Title: PFOA exposure and the liver lipidome of female humanized PPARα mice

Female mice carrying human PPARα were fed a Western-style diet and drank water containing PFOA or sucrose vehicle for 6-7 weeks. PFOA is a perfluorinated 'forever chemical' linked to fatty liver disease. It is a ligand of PPARα, the receptor that controls hepatic fat burning, and it also acts on other receptors.

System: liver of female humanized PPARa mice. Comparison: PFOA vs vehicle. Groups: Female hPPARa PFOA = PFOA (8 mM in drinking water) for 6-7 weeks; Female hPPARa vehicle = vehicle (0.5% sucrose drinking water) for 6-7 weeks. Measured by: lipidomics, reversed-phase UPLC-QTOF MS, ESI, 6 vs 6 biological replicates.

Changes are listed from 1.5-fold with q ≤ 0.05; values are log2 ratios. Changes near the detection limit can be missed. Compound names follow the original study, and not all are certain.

Of 173 compounds tested, 36 were higher and 23 lower in “Female hPPARa PFOA” than in “Female hPPARa vehicle”.

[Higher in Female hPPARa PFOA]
* TG 52:5; +2.4, 6/6 agree
* TG 56:3; +1.7, 6/6 agree
* TG 53:2; +1.6, 6/6 agree
* TG 16:0_18:2_18:3; +1.5, 6/6 agree
* TG 56:2; +1.5, 6/6 agree
* TG 52:2; +1.4, 6/6 agree
* TG 16:0_18:1_18:1; +1.4, 6/6 agree
* TG 54:3; +1.4, 6/6 agree
* LPC 20:3; +1.4, 6/6 agree
* TG 16:0_18:2_18:2; +1.3, 6/6 agree
* TG 50:2; +1.2, 6/6 agree
* TG 18:1_18:1_18:1; +1.2, 6/6 agree
* TG 51:2; +1.2, 6/6 agree
* PC 34:3; +1.2, 6/6 agree
* TG 14:0_18:1_18:1; +1.2, 6/6 agree
* PC 36:3; +1.2, 6/6 agree
* TG 16:0_18:1_18:2; +1.2, 6/6 agree
* TG 52:4; +1.2, 6/6 agree
* TG 53:3; +1.1, 6/6 agree
* TG 51:3; +1.1, 6/6 agree
* LPE 18:1; +1.1, 6/6 agree
* PC 38:2; +1.1, 6/6 agree
* TG 52:3; +1.1, 6/6 agree
* TG 53:4; +1.1, 6/6 agree
* TG 50:3; +1.1, 6/6 agree
* TG 54:4; +1.1, 6/6 agree
* PC 38:3; +1.0, 5/6 agree
* TG 18:1_18:1_18:2; +1.0, 6/6 agree
* TG 50:0; +1.0, 6/6 agree
* PC 38:6; +1.0, 5/6 agree
* TG 53:5; +0.9, 6/6 agree
* TG 54:2; +0.9, 6/6 agree
* TG 51:4; +0.9, 6/6 agree
* DG 18:1_18:1; +0.8, 6/6 agree
* PC 36:5; +0.8, 6/6 agree
* LPC 16:0; +0.6, 6/6 agree

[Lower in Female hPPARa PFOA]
* CE 20:3; -1.9, 6/6 agree
* SM 39:1;O2; -1.7, 6/6 agree
* SM 36:2;O2; -1.6, 6/6 agree
* SM 38:2;O2; -1.5, 6/6 agree
* SM 40:2;O2; -1.5, 6/6 agree
* SM 18:1;O2/24:0; -1.4, 6/6 agree
* SM 40:1;O2; -1.4, 6/6 agree
* HexCer 18:1;O2/24:0; -1.3, 6/6 agree
* PC O-34:3; -1.3, 6/6 agree
* SM 36:0;O2; -1.3, 6/6 agree
* SM 42:3;O2; -1.2, 6/6 agree
* SM 36:1;O2; -1.2, 6/6 agree
* HexCer 18:1;O2/22:0; -1.2, 6/6 agree
* TG 60:7; -1.2, 6/6 agree
* CE 20:4; -1.1, 6/6 agree
* PC O-38:5; -1.0, 6/6 agree
* PC 18:0_18:0; -0.9, 6/6 agree
* SM 41:2;O2; -0.8, 6/6 agree
* PE O-38:5 or PE P-38:4; -0.8, 6/6 agree
* SM 33:1;O2; -0.7, 6/6 agree
* PC P-18:0/22:6; -0.7, 6/6 agree
* PC O-40:6; -0.7, 6/6 agree
* PE P-18:0/22:6; -0.7, 6/6 agree

A broad set of triacylglycerols rises while many sphingomyelins and two hexosylceramides fall, together with several ether-linked phospholipids. Livers of untreated PPARα-null mice also carry high triacylglycerol levels, so part of this pattern resembles a general fatty-liver state.